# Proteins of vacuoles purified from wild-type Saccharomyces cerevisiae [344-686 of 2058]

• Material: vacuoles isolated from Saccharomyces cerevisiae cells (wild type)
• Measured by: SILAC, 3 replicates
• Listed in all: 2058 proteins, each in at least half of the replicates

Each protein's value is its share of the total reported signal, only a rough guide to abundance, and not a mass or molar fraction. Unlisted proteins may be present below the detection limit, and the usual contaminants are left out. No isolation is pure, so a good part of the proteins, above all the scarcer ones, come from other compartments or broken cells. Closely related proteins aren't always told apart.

• SHM2, Serine hydroxymethyltransferase, cytosolic  0.042%, usual location: cytoplasm
• TCO89, Target of rapamycin complex 1 subunit TCO89  0.042%, usual location: cell membrane and vacuole
• XRN1, 5'-3' exoribonuclease 1  0.042%, usual location: cytoplasm and perinuclear region
• NSR1, Nuclear localization sequence-binding protein  0.042%, usual location: nucleus and nucleolus
• RPL15A/RPL15B, Large ribosomal subunit protein eL15A  0.042%, usual location: cytoplasm
• MIA40, Mitochondrial intermembrane space import and assembly protein 40  0.041%, usual location: mitochondrion
• ANR2, Uncharacterized protein ANR2  0.041%, usual location: lipid droplet
• RPS4B/RPS4A, Small ribosomal subunit protein eS4B  0.041%, usual location: cytoplasm
• SDH1, Succinate dehydrogenase [ubiquinone] flavoprotein subunit, mitochondrial  0.041%, usual location: mitochondrion
• RMD1, Sporulation protein RMD1  0.041%, usual location: cytoplasm
• PAM16, Mitochondrial import inner membrane translocase subunit TIM16  0.04%, usual location: mitochondrion
• MAS1, Mitochondrial-processing peptidase subunit beta  0.04%, usual location: mitochondrion
• WBP1, Dolichyl-diphosphooligosaccharide--protein glycosyltransferase subunit WBP1  0.04%, usual location: endoplasmic reticulum
• TOM22, Mitochondrial import receptor subunit TOM22  0.04%, usual location: mitochondrion
• CWP1, Cell wall protein CWP1  0.04%, usual location: secreted and cell wall
• ATP7, ATP synthase subunit d, mitochondrial  0.04%, usual location: mitochondrion
• YKT6, Synaptobrevin homolog YKT6  0.04%, usual location: cell membrane
• RPL32, Large ribosomal subunit protein eL32  0.039%, usual location: cytoplasm
• APE4, Aspartyl aminopeptidase 4  0.039%, usual location: cytoplasm and vacuole
• SCJ1, DnaJ-related protein SCJ1  0.039%, usual location: endoplasmic reticulum
• STI1, Heat shock protein STI1  0.039%, usual location: cytoplasm
• EIS1, Eisosome protein 1  0.039%, usual location: cytoplasmic granule and cell membrane
• RPS7A, Small ribosomal subunit protein eS7A  0.039%, usual location: cytoplasm and nucleus
• ATP16, ATP synthase subunit delta, mitochondrial  0.039%, usual location: mitochondrion
• GET2, Golgi to ER traffic protein 2  0.039%, usual location: endoplasmic reticulum and Golgi
• NVJ2, Nucleus-vacuole junction protein 2  0.039%, usual location: endoplasmic reticulum and nucleus
• GRX2, Glutaredoxin-2  0.039%, usual location: cytoplasm and mitochondrion
• YPT32, GTP-binding protein YPT32/YPT11  0.039%, usual location: Golgi
• RSM23, Small ribosomal subunit protein mS29  0.038%, usual location: mitochondrion
• YLR001C, FAS1 domain-containing protein YLR001C  0.038%, usual location: vacuole
• MIC60, MICOS complex subunit MIC60  0.038%, usual location: mitochondrion
• MRP4, Small ribosomal subunit protein uS2m  0.038%, usual location: mitochondrion
• YME1, Mitochondrial inner membrane i-AAA protease supercomplex subunit YME1  0.037%, usual location: mitochondrion
• VAC14, Vacuole morphology and inheritance protein 14  0.037%, usual location: vacuole
• FAS2, Fatty acid synthase subunit alpha  0.037%
• APE2, Aminopeptidase 2, mitochondrial  0.037%, usual location: periplasm and cytoplasm
• MDJ1, DnaJ homolog 1, mitochondrial  0.036%, usual location: mitochondrion
• TOM20, Mitochondrial import receptor subunit TOM20  0.036%, usual location: mitochondrion
• CIR2, Probable electron transfer flavoprotein-ubiquinone oxidoreductase, mitochondrial  0.036%, usual location: mitochondrion
• VAM6, Vacuolar morphogenesis protein 6  0.036%, usual location: vacuole
• DPL1, Sphingosine-1-phosphate lyase  0.036%, usual location: endoplasmic reticulum
• MRPL17, Large ribosomal subunit protein mL46  0.036%, usual location: mitochondrion
• ETR1, Enoyl-[acyl-carrier-protein] reductase, mitochondrial  0.035%, usual location: mitochondrion
• ERO1, Endoplasmic oxidoreductin-1  0.035%, usual location: endoplasmic reticulum
• BCY1, cAMP-dependent protein kinase regulatory subunit  0.035%, usual location: cytoplasm and nucleus
• TIM23, Mitochondrial import inner membrane translocase subunit TIM23  0.035%, usual location: mitochondrion
• HYR1, Glutathione peroxidase-like peroxiredoxin HYR1  0.035%, usual location: cytoplasm and mitochondrion
• MRPL13, Large ribosomal subunit protein mL50  0.035%, usual location: mitochondrion
• EUG1, Protein disulfide-isomerase EUG1  0.035%, usual location: endoplasmic reticulum
• YHM2, Citrate/oxoglutarate carrier protein  0.035%, usual location: mitochondrion
• VOA1, V0 assembly protein 1  0.035%, usual location: vacuole and endoplasmic reticulum
• RRF1, Ribosome-recycling factor, mitochondrial  0.035%, usual location: mitochondrion
• EMC5, ER membrane protein complex subunit 5  0.035%, usual location: endoplasmic reticulum
• NOP1, rRNA 2'-O-methyltransferase fibrillarin  0.034%, usual location: nucleus and nucleolus
• MNN1, Alpha-1,3-mannosyltransferase MNN1  0.034%, usual location: Golgi
• GET1, Golgi to ER traffic protein 1  0.034%, usual location: endoplasmic reticulum and Golgi
• YIM1, Protein YIM1  0.034%, usual location: lipid droplet and mitochondrion
• YMR160W, Uncharacterized protein YMR160W  0.034%
• YLR413W, Cell membrane protein YLR413W  0.033%, usual location: cell membrane
• VPS13, Intermembrane lipid transfer protein VPS13  0.033%, usual location: endosome membrane and mitochondrion
• RSN1, Uncharacterized protein RSN1  0.033%, usual location: membrane
• ENO1, Enolase 1  0.033%, usual location: cytoplasm
• KRE2, Glycolipid 2-alpha-mannosyltransferase  0.033%, usual location: Golgi
• YET1, Endoplasmic reticulum transmembrane protein 1  0.033%, usual location: endoplasmic reticulum
• TOH1, Probable circularly permuted 1,3-beta-glucanase YJL171C  0.033%, usual location: cell membrane
• LCB2, Serine palmitoyltransferase 2  0.033%, usual location: cytoplasm and endoplasmic reticulum
• CYT1, Cytochrome c1, heme protein, mitochondrial  0.033%, usual location: mitochondrion
• TIM54, Mitochondrial import inner membrane translocase subunit TIM54  0.033%, usual location: mitochondrion
• CAJ1, Protein CAJ1  0.033%
• RPL1B/RPL1A, Large ribosomal subunit protein uL1B  0.033%, usual location: cytoplasm
• VAS1, Valine--tRNA ligase, mitochondrial  0.032%, usual location: cytoplasm and mitochondrion
• YAT2, Carnitine O-acetyltransferase YAT2  0.032%, detected in 2 of 3, usual location: cytoplasm
• RPL38, Large ribosomal subunit protein eL38  0.032%, usual location: cytoplasm
• SEC72, Translocation protein SEC72  0.032%, usual location: cytoplasm
• EMC1, ER membrane protein complex subunit 1  0.032%, usual location: endoplasmic reticulum
• RPL22A, Large ribosomal subunit protein eL22A  0.032%, usual location: cytoplasm
• ERP1, Protein ERP1  0.032%, usual location: endoplasmic reticulum
• FMP52, Protein FMP52, mitochondrial  0.032%, usual location: mitochondrion
• TOM7, Mitochondrial import receptor subunit TOM7  0.032%, usual location: mitochondrion
• YPK9, Vacuolar cation-transporting ATPase YPK9  0.031%, usual location: vacuole
• RPL16B, Large ribosomal subunit protein uL13B  0.031%, usual location: cytoplasm
• RPL4B, Large ribosomal subunit protein uL4B  0.031%, usual location: cytoplasm and nucleus
• QCR10, Cytochrome b-c1 complex subunit 10, mitochondrial  0.031%, usual location: mitochondrion
• PAM18, Mitochondrial import inner membrane translocase subunit TIM14  0.031%, usual location: mitochondrion
• MYO5, Myosin-5  0.031%, usual location: cytoplasm and cytoskeleton
• MRPL3, Large ribosomal subunit protein mL44  0.031%, usual location: mitochondrion
• PPN2, Zinc-dependent endopolyphosphatase  0.031%, usual location: vacuole
• ROT2, Glucosidase 2 subunit alpha  0.03%, usual location: endoplasmic reticulum
• PRX1, Peroxiredoxin PRX1, mitochondrial  0.03%, usual location: mitochondrion
• DIP5, Dicarboxylic amino acid permease  0.03%, usual location: membrane
• RIP1, Cytochrome b-c1 complex subunit Rieske, mitochondrial  0.03%, usual location: mitochondrion
• SSA4, Heat shock protein SSA4  0.03%, usual location: cytoplasm
• ATP15, ATP synthase subunit epsilon, mitochondrial  0.03%, usual location: mitochondrion
• RSM7, Small ribosomal subunit protein uS7m  0.03%, usual location: mitochondrion
• NCR1, NPC intracellular sterol transporter 1-related protein 1  0.03%, usual location: vacuole
• POM152, Nucleoporin POM152  0.03%, usual location: nucleus and nuclear pore complex
• SEC13, Protein transport protein SEC13  0.029%, usual location: cytoplasmic vesicle and copii-coated vesicle membrane
• TNA1, High-affinity nicotinic acid transporter  0.029%, usual location: membrane
• LYS1, Saccharopine dehydrogenase [NAD(+), L-lysine-forming]  0.029%, usual location: peroxisome
• CDC60, Leucine--tRNA ligase, cytoplasmic  0.029%, usual location: cytoplasm
• TOS1, Probable circularly permuted 1,3-beta-glucanase TOS1  0.029%, usual location: secreted and cell wall
• HXT3, Low-affinity glucose transporter HXT3  0.029%, usual location: membrane
• ASC1, Small ribosomal subunit protein RACK1  0.029%, usual location: cytoplasm
• DOP1, Protein DOP1  0.029%, usual location: Golgi
• YPT52, GTP-binding protein YPT52  0.029%, usual location: cell membrane and endoplasmic reticulum
• STE24, CAAX prenyl protease 1  0.028%, usual location: endoplasmic reticulum
• PFK1, ATP-dependent 6-phosphofructokinase subunit alpha  0.028%, usual location: cytoplasm and mitochondrion
• GPA1, Guanine nucleotide-binding protein alpha-1 subunit  0.028%, usual location: cell membrane and endosome membrane
• EGO2, Protein EGO2  0.028%
• AIM45, Probable electron transfer flavoprotein subunit alpha, mitochondrial  0.028%, usual location: mitochondrion
• YVC1, Calcium channel YVC1  0.028%, usual location: vacuole
• KRE9, Cell wall synthesis protein KRE9  0.028%, usual location: secreted and cell wall
• RPS1B, Small ribosomal subunit protein eS1B  0.028%, usual location: cytoplasm
• MHP1, MAP-homologous protein 1  0.028%, usual location: cytoplasm and cytoskeleton
• SPC3, Signal peptidase complex subunit 3  0.028%, usual location: endoplasmic reticulum
• CIT2, Citrate synthase, peroxisomal  0.028%, usual location: cytoplasm and peroxisome
• SSZ1, Ribosome-associated complex subunit SSZ1  0.027%, usual location: cytoplasm
• TRX1, Thioredoxin-1  0.027%, usual location: nucleus and cytoplasm
• GRS1, Glycine--tRNA ligase 1, mitochondrial  0.027%, usual location: cytoplasm and mitochondrion
• IRC22, Increased recombination centers protein 22  0.027%, usual location: endoplasmic reticulum
• GPT2, Glycerol-3-phosphate O-acyltransferase 2  0.027%, usual location: lipid droplet and endoplasmic reticulum
• RPL10, Large ribosomal subunit protein uL16  0.027%, usual location: cytoplasm
• SNU13, 13 kDa ribonucleoprotein-associated protein  0.027%, usual location: nucleus and nucleolus
• GDA1, Guanosine-diphosphatase  0.027%, usual location: Golgi
• VPS33, Vacuolar protein sorting-associated protein 33  0.027%, usual location: vacuole
• SHE3, SWI5-dependent HO expression protein 3  0.026%, usual location: endoplasmic reticulum
• ADE4, Amidophosphoribosyltransferase  0.026%, detected in 2 of 3
• TEF4, Elongation factor 1-gamma 2  0.026%, usual location: cytoplasm
• MRP1, Small ribosomal subunit protein mS43  0.026%, usual location: mitochondrion
• GRX7, Monothiol glutaredoxin-7  0.026%
• TIM8, Mitochondrial import inner membrane translocase subunit TIM8  0.026%, usual location: mitochondrion
• NOP58, Nucleolar protein 58  0.026%, usual location: nucleus and nucleolus
• SHS1, Seventh homolog of septin 1  0.026%, usual location: membrane and bud neck
• POL5, rDNA transcriptional regulator POL5  0.026%, usual location: nucleus and nucleolus
• SCW4, Probable family 17 glucosidase SCW4  0.026%, usual location: secreted and cell wall
• YML020W, Uncharacterized protein YML020W  0.026%
• RSP5, E3 ubiquitin-protein ligase RSP5  0.026%, usual location: cytoplasm and nucleus
• VHC1, Vacuolar cation-chloride cotransporter 1  0.026%, usual location: vacuole
• MSC6, Meiotic sister-chromatid recombination protein 6, mitochondrial  0.026%, usual location: mitochondrion
• OST3, Dolichyl-diphosphooligosaccharide--protein glycosyltransferase subunit 3  0.026%, usual location: endoplasmic reticulum
• HOC1, Putative glycosyltransferase HOC1  0.025%, usual location: Golgi
• BZZ1, Protein BZZ1  0.025%, usual location: cytoplasm and cytoskeleton
• VSB1, Vacuolar basic amino acid transporter VSB1  0.025%, usual location: vacuole
• ARG5,6, Protein ARG5,6, mitochondrial  0.025%, usual location: mitochondrion
• HXT2, High-affinity glucose transporter HXT2  0.025%, usual location: membrane
• VTC1, Vacuolar transporter chaperone complex subunit 1  0.025%, usual location: vacuole and cytoplasm
• RNQ1, [PIN+] prion protein RNQ1  0.025%, usual location: cytoplasm and nucleus
• URA2, Multifunctional protein URA2  0.025%, usual location: cytoplasm
• DED1, ATP-dependent RNA helicase DED1  0.025%, usual location: cytoplasm
• FRE1, Ferric/cupric reductase transmembrane component 1  0.025%, usual location: cell membrane
• LEU9, 2-isopropylmalate synthase 2, mitochondrial  0.024%, usual location: mitochondrion
• MEF1, Elongation factor G, mitochondrial  0.024%, usual location: mitochondrion
• SHR3, Secretory component protein SHR3  0.024%, usual location: endoplasmic reticulum
• MRP13, Small ribosomal subunit protein mS27  0.024%, usual location: mitochondrion
• LEU4, 2-isopropylmalate synthase  0.024%, usual location: cytoplasm and mitochondrion
• HEM1, 5-aminolevulinate synthase, mitochondrial  0.024%, usual location: mitochondrion
• ATP19, ATP synthase subunit K, mitochondrial  0.024%, usual location: mitochondrion
• ALT1, Alanine aminotransferase, mitochondrial  0.024%, usual location: mitochondrion
• MGM101, Mitochondrial genome maintenance protein MGM101  0.024%, usual location: mitochondrion
• IMD4, Inosine-5'-monophosphate dehydrogenase 4  0.024%, usual location: cytoplasm
• MCX1, ATP-dependent clpX-like chaperone, mitochondrial  0.024%, usual location: mitochondrion
• SOP4, Protein SOP4  0.024%, usual location: endoplasmic reticulum
• OST5, Dolichyl-diphosphooligosaccharide--protein glycosyltransferase subunit OST5  0.023%, usual location: endoplasmic reticulum
• SEC18, Vesicular-fusion protein SEC18  0.023%, usual location: cytoplasm
• TRM1, tRNA (guanine(26)-N(2))-dimethyltransferase, mitochondrial  0.023%, usual location: mitochondrion and nucleus
• NAM9, Small ribosomal subunit protein uS4m  0.023%, usual location: mitochondrion
• YLH47, LETM1 domain-containing protein YLH47, mitochondrial  0.023%, usual location: mitochondrion
• FAS1, Fatty acid synthase subunit beta  0.023%
• EGD1, Nascent polypeptide-associated complex subunit beta-1  0.023%, usual location: cytoplasm and nucleus
• RNY1, Ribonuclease T2-like  0.023%, usual location: vacuole and cytoplasm
• COQ5, 2-methoxy-6-polyprenyl-1,4-benzoquinol methylase, mitochondrial  0.023%, usual location: mitochondrion
• LDO45, Lipid droplet organization protein LDO45  0.023%, usual location: endoplasmic reticulum and lipid droplet
• QCR7, Cytochrome b-c1 complex subunit 7, mitochondrial  0.023%, usual location: mitochondrion
• PBP1, PAB1-binding protein 1  0.023%, usual location: cytoplasm and nucleus
• FAT1, Very long-chain fatty acid transport protein  0.023%, usual location: lipid droplet and cell membrane
• DID2, Vacuolar protein-sorting-associated protein 46  0.023%, usual location: endosome membrane and endomembrane system
• SFH5, Phosphatidylinositol transfer protein SFH5  0.023%, usual location: cytoplasm and endoplasmic reticulum
• HTB2/HTB1, Histone H2B.2  0.023%, usual location: nucleus and chromosome
• PIB2, Glutamine sensor PIB2  0.023%, usual location: vacuole
• PET123, Small ribosomal subunit protein mS26  0.022%, usual location: mitochondrion
• VPS16, Vacuolar protein sorting-associated protein 16  0.022%, usual location: cytoplasm and vacuole
• RPL26B/RPL26A, Large ribosomal subunit protein uL24B  0.022%, usual location: cytoplasm
• GNP1, High-affinity glutamine permease  0.022%, usual location: mitochondrion
• SPC2, Signal peptidase complex subunit 2  0.022%, usual location: endoplasmic reticulum
• KEX1, Pheromone-processing carboxypeptidase KEX1  0.022%, usual location: Golgi
• MDM20, N-terminal acetyltransferase B complex subunit MDM20  0.022%, usual location: cytoplasm
• VAC7, Vacuolar segregation protein 7  0.022%, usual location: vacuole
• MNN9, Mannan polymerase complexes subunit MNN9  0.022%, usual location: endoplasmic reticulum and Golgi
• ARE2, Sterol O-acyltransferase 2  0.022%, usual location: endoplasmic reticulum
• LIP5, Lipoyl synthase, mitochondrial  0.022%, usual location: mitochondrion
• ACH1, Acetyl-CoA hydrolase  0.022%, usual location: cytoplasm
• RPL24A, Large ribosomal subunit protein eL24A  0.022%, usual location: cytoplasm
• TED1, Protein TED1  0.022%, usual location: endoplasmic reticulum
• RRP5, rRNA biogenesis protein RRP5  0.022%, usual location: nucleus and nucleolus
• RPL16A, Large ribosomal subunit protein uL13A  0.022%, usual location: cytoplasm
• ERG28, Ergosterol biosynthetic protein 28  0.021%, usual location: endoplasmic reticulum
• PHB2, Prohibitin-2  0.021%, usual location: mitochondrion
• GAS5, 1,3-beta-glucanosyltransferase GAS5  0.021%, usual location: secreted and cell wall
• GDH1, NADP-specific glutamate dehydrogenase 1  0.021%
• TIM13, Mitochondrial import inner membrane translocase subunit TIM13  0.021%, usual location: mitochondrion
• ARP2, Actin-related protein 2  0.021%, usual location: cytoplasm and cytoskeleton
• RPS7B, Small ribosomal subunit protein eS7B  0.021%, usual location: cytoplasm and nucleus
• ARO2, Chorismate synthase ARO2  0.021%
• SRO9, RNA-binding protein SRO9  0.021%, usual location: cytoplasm
• OSH6, Oxysterol-binding protein homolog 6  0.021%, usual location: cytoplasm and cell membrane
• NPR2, Nitrogen permease regulator 2  0.021%, usual location: vacuole
• AHP1, Peroxiredoxin AHP1  0.021%, usual location: cytoplasm
• SMY2, Protein SMY2  0.02%, detected in 2 of 3, usual location: cytoplasm
• ARB1, ABC transporter ATP-binding protein ARB1  0.02%, usual location: cytoplasm and nucleus
• RHO3, GTP-binding protein RHO3  0.02%, usual location: cell membrane
• KTR6, Mannosyltransferase KTR6  0.02%, usual location: membrane
• SAM3, S-adenosylmethionine permease SAM3  0.02%, usual location: membrane and endoplasmic reticulum
• HIP1, Histidine permease  0.02%, usual location: membrane
• MPD2, Protein disulfide isomerase MPD2  0.02%, usual location: endoplasmic reticulum
• RSM28, Small ribosomal subunit protein mS46  0.02%, usual location: mitochondrion
• OM45, Mitochondrial outer membrane protein OM45  0.02%, usual location: mitochondrion
• DUG1, Cys-Gly metallodipeptidase DUG1  0.02%, usual location: cytoplasm and mitochondrion
• KTR1, Alpha-1,2 mannosyltransferase KTR1  0.02%, usual location: Golgi
• MRPS28, Small ribosomal subunit protein uS15m  0.02%, usual location: mitochondrion
• RHO5, GTP-binding protein RHO5  0.02%, usual location: membrane and mitochondrion
• EMC10, Endoplasmic reticulum membrane protein complex subunit 10  0.02%, usual location: endoplasmic reticulum
• GTB1, Glucosidase 2 subunit beta  0.02%, usual location: endoplasmic reticulum
• COX12, Cytochrome c oxidase subunit 12, mitochondrial  0.02%, usual location: mitochondrion
• YPT6, GTP-binding protein YPT6  0.02%, usual location: cell membrane
• SUR2, Sphingolipid C4-hydroxylase SUR2  0.02%, usual location: endoplasmic reticulum
• NNR1, NAD(P)H-hydrate epimerase  0.02%, usual location: cytoplasm and mitochondrion
• UTH1, Probable secreted beta-glucosidase UTH1  0.02%, usual location: mitochondrion and secreted
• SAM1, S-adenosylmethionine synthase 1  0.02%
• NUC1, Mitochondrial nuclease  0.02%, usual location: mitochondrion
• MRPL40, Large ribosomal subunit protein uL24m  0.02%, usual location: mitochondrion
• YDL180W, Uncharacterized membrane protein YDL180W  0.019%, usual location: vacuole
• KGD2, Dihydrolipoyllysine-residue succinyltransferase component of 2-oxoglutarate dehydrogenase complex, mitochondrial  0.019%, usual location: mitochondrion
• YPT10, GTP-binding protein YPT10  0.019%, usual location: cell membrane and vesicle
• YCK2, Casein kinase I homolog 2  0.019%, usual location: cell membrane
• MNN5, Alpha-1,2-mannosyltransferase MNN5  0.019%, usual location: Golgi
• TYW1, S-adenosyl-L-methionine-dependent tRNA 4-demethylwyosine synthase  0.019%, usual location: endoplasmic reticulum
• MET17, Homocysteine/cysteine synthase  0.019%, usual location: cytoplasm
• MRPL1, Large ribosomal subunit protein uL1m  0.019%, usual location: mitochondrion
• NSG1, Protein NSG1  0.019%, usual location: endoplasmic reticulum
• RPL20B/RPL20A, Large ribosomal subunit protein eL20B  0.019%, usual location: cytoplasm
• RTC1, Restriction of telomere capping protein 1  0.019%, usual location: vacuole
• SIL1, Nucleotide exchange factor SIL1  0.019%, usual location: endoplasmic reticulum
• YNL115C, Uncharacterized vacuolar membrane protein YNL115C  0.019%, usual location: vacuole
• YOR389W, Uncharacterized protein YOR389W  0.019%, usual location: secreted
• AIM17, Probable oxidoreductase AIM17  0.019%, usual location: mitochondrion
• SSQ1, Iron-sulfur cluster biogenesis chaperone, mitochondrial  0.018%, usual location: mitochondrion
• ERG7, Lanosterol synthase ERG7  0.018%, usual location: lipid droplet and endoplasmic reticulum
• VPS41, Vacuolar protein sorting-associated protein 41  0.018%, usual location: vacuole
• CBF5, H/ACA ribonucleoprotein complex subunit CBF5  0.018%, usual location: nucleus and nucleolus
• RPG1, Eukaryotic translation initiation factor 3 subunit A  0.018%, usual location: cytoplasm
• TSC13, Very-long-chain enoyl-CoA reductase  0.018%, usual location: endoplasmic reticulum
• HXT1, Low-affinity glucose transporter HXT1  0.018%, usual location: membrane
• PEX25, Peroxisomal membrane protein PEX25  0.018%, usual location: peroxisome
• ECM14, Inactive metallocarboxypeptidase ECM14  0.018%, usual location: vacuole and secreted
• MCD4, GPI ethanolamine phosphate transferase 1  0.018%, usual location: endoplasmic reticulum and Golgi
• PCT1, Choline-phosphate cytidylyltransferase  0.018%, usual location: membrane
• ADO1, Adenosine kinase  0.018%
• GGC1, Mitochondrial GTP/GDP carrier protein 1  0.018%, usual location: mitochondrion
• MIC26, MICOS subunit MIC26  0.018%, usual location: mitochondrion
• SEA4, SEH-associated protein 4  0.018%, usual location: cytoplasm and vacuole
• VTI1, t-SNARE VTI1  0.018%, usual location: prevacuolar compartment membrane and Golgi
• SDH8, Succinate dehydrogenase assembly factor 4, mitochondrial  0.018%, usual location: mitochondrion
• SLM1, Phosphatidylinositol 4,5-bisphosphate-binding protein SLM1  0.018%, usual location: cell membrane
• ERG4, Delta(24(24(1)))-sterol reductase ERG4  0.018%, usual location: endoplasmic reticulum
• FAR8, Factor arrest protein 8  0.018%, usual location: cytoplasm and endoplasmic reticulum
• TIF4632, Eukaryotic initiation factor 4F subunit p130  0.018%, usual location: cytoplasm
• SCW10, Probable family 17 glucosidase SCW10  0.017%, usual location: secreted and cell wall
• SEC62, Translocation protein SEC62  0.017%, usual location: endoplasmic reticulum
• SAR1, Small COPII coat GTPase SAR1  0.017%, usual location: cytoplasmic vesicle and copii-coated vesicle membrane
• MEH1, Protein MEH1  0.017%, usual location: vacuole
• PTC7, Protein phosphatase 2C homolog 7, mitochondrial  0.017%, usual location: mitochondrion
• COQ1, Hexaprenyl pyrophosphate synthase, mitochondrial  0.017%, usual location: mitochondrion
• SDH2, Succinate dehydrogenase [ubiquinone] iron-sulfur subunit, mitochondrial  0.017%, usual location: mitochondrion
• PBR1, Uncharacterized oxidoreductase YNL181W  0.017%, usual location: endoplasmic reticulum
• FTH1, Iron transporter FTH1  0.017%, usual location: vacuole
• COX13, Cytochrome c oxidase subunit 13, mitochondrial  0.017%, usual location: mitochondrion
• ELO2, Fatty acid elongase 2  0.017%, usual location: endoplasmic reticulum
• RPS13, Small ribosomal subunit protein uS15  0.017%, usual location: cytoplasm
• GLR1, Glutathione reductase  0.017%, usual location: cytoplasm and nucleus
• EGD2, Nascent polypeptide-associated complex subunit alpha  0.017%, usual location: cytoplasm and nucleus
• SRP102, Signal recognition particle receptor subunit beta  0.017%, usual location: endoplasmic reticulum
• RDI1, Rho GDP-dissociation inhibitor  0.017%, usual location: cytoplasm
• TAL1, Transaldolase  0.017%
• KRE5, Killer toxin-resistance protein 5  0.017%, usual location: endoplasmic reticulum
• EMP47, Protein EMP47  0.017%, usual location: Golgi and endoplasmic reticulum
• GVP36, Protein GVP36  0.016%, usual location: Golgi
• YPS1, Aspartic proteinase 3  0.016%, usual location: cell membrane
• EXP1, ER export of PMA1 protein 1  0.016%, usual location: endoplasmic reticulum and cytoplasmic vesicle
• CYS4, Cystathionine beta-synthase  0.016%
• IML2, Inclusion body clearance protein IML2  0.016%, usual location: cytoplasm and nucleus
• YSP2, Membrane-anchored lipid-binding protein YSP2  0.016%, usual location: mitochondrion and endoplasmic reticulum
• FCY2, Purine-cytosine permease FCY2  0.016%, usual location: membrane
• UBP3, Ubiquitin carboxyl-terminal hydrolase 3  0.016%
• SCO1, Protein SCO1, mitochondrial  0.016%, usual location: mitochondrion
• STF1, F(1)-ATPase inhibitor STF1, mitochondrial  0.016%, usual location: mitochondrion
• SEC12, Guanine nucleotide-exchange factor SEC12  0.016%, usual location: endoplasmic reticulum and Golgi
• TOM71, Protein TOM71  0.016%, usual location: mitochondrion
• CSC1, Calcium permeable stress-gated cation channel 1  0.016%, usual location: membrane
• ACS2, Acetyl-coenzyme A synthetase 2  0.016%, usual location: cytoplasm and nucleus
• DHH1, ATP-dependent RNA helicase DHH1  0.016%, usual location: cytoplasm and p-body
• ZUO1, Zuotin  0.016%, usual location: cytoplasm
• GPI13, GPI ethanolamine phosphate transferase 3  0.016%, usual location: endoplasmic reticulum
• RSM24, Small ribosomal subunit protein mS35  0.015%, usual location: mitochondrion
• NUP170, Nucleoporin NUP170  0.015%, usual location: nucleus and nuclear pore complex
• MON2, Protein MON2  0.015%, usual location: Golgi
• ITR1, Myo-inositol transporter 1  0.015%, usual location: cell membrane
• YTA12, Mitochondrial inner membrane m-AAA protease component YTA12  0.015%, usual location: mitochondrion
• PUB1, Nuclear and cytoplasmic polyadenylated RNA-binding protein PUB1  0.015%, usual location: cytoplasm and nucleus
• IML1, Vacuolar membrane-associated protein IML1  0.015%, usual location: vacuole
• PUT2, Delta-1-pyrroline-5-carboxylate dehydrogenase, mitochondrial  0.015%, usual location: mitochondrion
• HFD1, Fatty aldehyde dehydrogenase HFD1  0.015%, usual location: lipid droplet and mitochondrion
• MPD1, Protein disulfide-isomerase MPD1  0.015%, usual location: endoplasmic reticulum
• YDR415C, Probable aminopeptidase YDR415C  0.015%
• MYO1, Myosin-1  0.015%
• PSD1, Phosphatidylserine decarboxylase proenzyme 1, mitochondrial  0.015%, usual location: mitochondrion and lipid droplet
• COT1, Vacuolar zinc transporter COT1  0.015%, usual location: vacuole
• VPS30, Vacuolar protein sorting-associated protein 30  0.015%, usual location: endosome membrane and vacuole
• MRPL15, Large ribosomal subunit protein mL57  0.015%, usual location: mitochondrion
• EMP24, Endosomal protein P24B  0.015%, usual location: endoplasmic reticulum and Golgi
• VAM7, Vacuolar morphogenesis protein 7  0.015%, usual location: vacuole
• PSG1, PMA1 stabilization in the Golgi protein 1  0.015%, usual location: Golgi and cytoplasmic vesicle
• KTR4, Probable mannosyltransferase KTR4  0.015%, usual location: membrane
• MRP7, Large ribosomal subunit protein bL27m  0.014%, usual location: mitochondrion
• LSB6, Phosphatidylinositol 4-kinase LSB6  0.014%, usual location: cell membrane and vacuole
• SNC2, Synaptobrevin homolog 2  0.014%, usual location: endomembrane system
• AAT1, Aspartate aminotransferase, mitochondrial  0.014%, usual location: mitochondrion
• MRPL11, Large ribosomal subunit protein uL10m  0.014%, usual location: mitochondrion
• MBF1, Multiprotein-bridging factor 1  0.014%, usual location: cytoplasm and nucleus
• RCF1, Respiratory supercomplex factor 1, mitochondrial  0.014%, usual location: mitochondrion
• SIN3, Transcriptional regulatory protein SIN3  0.014%, usual location: nucleus
• SDH7, Succinate dehydrogenase assembly factor 3, mitochondrial  0.014%, usual location: mitochondrion
• SYP1, Suppressor of yeast profilin deletion  0.014%, usual location: bud neck
• BRE5, UBP3-associated protein BRE5  0.014%
• COX5A, Cytochrome c oxidase subunit 5A, mitochondrial  0.014%, usual location: mitochondrion
• IVY1, Protein IVY1  0.014%, usual location: vacuole
• MRPL35, Large ribosomal subunit protein mL38  0.014%, usual location: mitochondrion
• MRP21, Small ribosomal subunit protein bS21m  0.014%, usual location: mitochondrion
• MIR1, Mitochondrial phosphate carrier protein  0.014%, usual location: mitochondrion
• ERG20, Farnesyl pyrophosphate synthase  0.014%
• MRPS35, Small ribosomal subunit protein mS45  0.014%, usual location: mitochondrion
• FPR1, FK506-binding protein 1  0.014%, usual location: cytoplasm and mitochondrion
• AIM36, Altered inheritance of mitochondria protein 36, mitochondrial  0.014%, usual location: mitochondrion
• UGP1, UTP--glucose-1-phosphate uridylyltransferase  0.013%